# Indoleacetaldehyde

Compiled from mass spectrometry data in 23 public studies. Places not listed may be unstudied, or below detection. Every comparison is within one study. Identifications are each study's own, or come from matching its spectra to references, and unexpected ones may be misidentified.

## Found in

  blood serum (Homo sapiens); 5 studies
  blood plasma (Homo sapiens); 4 studies
  urine (Homo sapiens); 2 studies
  cord blood plasma (Homo sapiens); 1 study
  saliva (Homo sapiens); 1 study
  HOG cells (Homo sapiens); 1 study
  blood (Homo sapiens); 1 study
  feces (Homo sapiens); 1 study
  U2OS cells (Homo sapiens); 1 study
  liver (Macaca fascicularis); 1 study
  blood serum (Macaca fascicularis); 1 study
  hepatic portal vein serum (Macaca fascicularis); 1 study
  kidney (Mus musculus); 1 study
  blood plasma (Mus musculus); 1 study
  small intestine (Mus musculus); 1 study
  extensor digitorum longus muscle (Mus musculus); 1 study
  soleus muscle (Mus musculus); 1 study
  CD8+ T cells (Mus musculus); 1 study
  lung (Rattus norvegicus); 1 study
  adult female worms (Schistosoma mansoni); 1 study

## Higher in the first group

  human feces; colorectal adenoma vs healthy controls: 2-fold (n=30)
  human feces; colorectal cancer vs healthy controls: 1.6-fold (n=30)
  human HOG oligodendroglioma cells expressing empty vector; BAY 2402234 vs DMSO, in empty-vector cells: 2-fold (n=8)
  human HOG oligodendroglioma cells expressing IDH1 R132H; BAY 2402234 vs DMSO, in IDH1 R132H cells: 1.7-fold (n=8)

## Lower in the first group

  activated splenic naive CD8+ T cells from male C57BL/6J mice, cultured with anti-CD3, anti-CD28 and IL-2 for 24 h; G6pd knockout vs G6pd control: 1.8-fold (n=3)